== Tf (Serotransferrin) in Rattus norvegicus ==

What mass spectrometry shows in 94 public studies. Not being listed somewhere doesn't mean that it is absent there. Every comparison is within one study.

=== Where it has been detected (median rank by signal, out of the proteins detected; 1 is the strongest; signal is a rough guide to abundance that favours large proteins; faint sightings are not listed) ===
cerebrospinal fluid	#2 of 730 (2 studies)
right atrium	#9 of 5700 (1 study)
left atrium	#13 of 5600 (1 study)
blood serum	#4 of 660 (2 studies, 2 to 7)
blood plasma	#3 of 230 (3 studies, 2 to 3)
ovary	#13 of 2300 (1 study)
lung	#20 of 5100 (3 studies, 14 to 26)
skin	#10 of 780 (1 study)
left ventricle	#31 of 5400 (1 study)
testis	#26 of 3000 (4 studies, 22 to 180)
neurointermediate lobe of pituitary	#48 of 7800 (1 study)
liver microtissues	#18 of 880 (1 study)
heart primordium	#65 of 7200 (1 study)
trigeminal ganglion	#57 of 4800 (1 study)
right ventricle	#47 of 3200 (2 studies, 25 to 69)
heart ventricle	#51 of 2100 (1 study)
submandibular gland	#77 of 4700 (1 study)
periodontal ligament	#17 of 190 (1 study)
urine	#54 of 1900 (1 study)
primitive heart tube	#110 of 7100 (1 study)
colon	#55 of 1800 (1 study)
heart	#89 of 4000 (11 studies, middle half 66 to 120)
prostate	#89 of 3900 (1 study)
blood	#54 of 1400 (1 study)
liver	#76 of 2600 (11 studies, middle half 36 to 120)
heart left ventricle	#86 of 3300 (5 studies, 20 to 840)
spleen	#82 of 2600 (1 study)
saliva	#33 of 360 (1 study)
lateral septum	#120 of 3800 (1 study)
kidney	#130 of 4000 (6 studies, 65 to 270)
tendon	#30 of 220 (1 study)
plantaris muscle	#77 of 1100 (1 study)
skeletal muscle	#120 of 2600 (2 studies, 81 to 160)
gastrocnemius muscle	#53 of 400 (1 study)
muscle	#100 of 1400 (1 study)
Sertoli cells	#240 of 4400 (1 study)
ependymal cells	#130 of 1100 (1 study)
frontal cortex	#370 of 5800 (2 studies, 73 to 660)
brain	#280 of 3200 (9 studies, middle half 200 to 390)
cerebellar white matter	#380 of 4900 (1 study)
bronchoalveolar lavage fluid	#120 of 470 (1 study)
spermatocytes	#370 of 4300 (1 study)
spinal dorsal horn	#240 of 1700 (1 study)
hippocampus	#390 of 4400 (8 studies, middle half 250 to 1200)
cerebellum molecular layer	#440 of 5100 (1 study)
spermatids	#410 of 4200 (1 study)
primary hepatocytes	#290 of 2200 (1 study)
tibialis anterior muscle	#170 of 640 (1 study)
spinal cord	#520 of 5500 (4 studies, 110 to 820)
biotube graft	#330 of 1600 (1 study)
glomerulus	#870 of 6200 (1 study)
retina	#300 of 520 (2 studies, 130 to 480)
kidney tubules	#1200 of 5900 (1 study)
cardiomyocytes	#1800 of 5500 (1 study)
thymus	#2100 of 3800 (1 study)

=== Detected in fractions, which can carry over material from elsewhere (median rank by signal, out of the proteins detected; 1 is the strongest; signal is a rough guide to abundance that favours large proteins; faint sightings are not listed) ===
urine, extracellular vesicles	#4 of 410 (1 study)
liver, microsomes	#18 of 5400 (1 study)
blood plasma, depleted of abundant proteins	#14 of 270 (3 studies, 2 to 20)
right ventricle, mitochondria	#80 of 2500 (1 study)
primary hepatocytes, culture medium	#57 of 720 (1 study)
BxPC-3 cells, extracellular vesicles (Homo sapiens with Rattus norvegicus)	#83 of 960 (1 study)
frontal cortex, synaptosomes	#240 of 6700 (1 study)
prefrontal cortex, cytosol	#120 of 1200 (2 studies)
spleen, extracellular matrix extract	#130 of 480 (1 study)
prefrontal cortex, synaptosomes	#320 of 1800 (1 study)

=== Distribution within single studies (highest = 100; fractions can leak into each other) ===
heart 100, lung 60, liver 52, skeletal muscle 50, down to brain 8
lung 100, skeletal muscle 32, kidney 22, testis 20
liver 100, testis 81, kidney 58, brain 21

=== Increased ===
bile acid diet (1% w/w, 10 days) vs control diet — colonic epithelial cells isolated from male Wistar Munich rats — 1.4× (n=5)
doxorubicin vs saline — hearts of young Sprague-Dawley rats, males and females pooled — 1.5× (n=6)
NHE6 knockout vs wild type — hippocampus of young (1.5-month-old) male rats — 1.9× (n=7)
3 h after oleic acid vs before treatment — lung tissue of rats — 4.2× (n=3)
6 h after oleic acid vs before treatment — lung tissue of rats — 3.7× (n=3)
24 h after oleic acid vs before treatment — lung tissue of rats — 1.6× (n=3)
cryoapplication spinal cord injury site vs intact (15 h) — spinal cord of adult Sprague-Dawley rats — 5.6× (n=2)

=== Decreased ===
750 µM phenobarbital (72 h) vs untreated — rat 3D liver microtissues (spheroids of hepatocytes) — 1.3× (n=4)

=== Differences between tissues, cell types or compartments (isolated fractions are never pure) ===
synaptic vesicle fraction vs synaptosome fraction — Rattus norvegicus brain — 5× higher (n=3)
brain vs liver — Rattus norvegicus — 4.5× lower (n=3)
kidney vs lung — Rattus norvegicus — 2.3× lower (n=8, technical repeats)
kidney vs liver — Rattus norvegicus — 1.8× lower (n=3)
liver vs brain — Rattus norvegicus — 6.1× higher (n=8, technical repeats)
lung vs kidney — Rattus norvegicus — 4.2× higher (n=4)
skeletal muscle vs liver, both fresh frozen — Rattus norvegicus — 1.9× lower (n=4)
leg muscle vs kidney — Rattus norvegicus — 1.5× higher (n=4)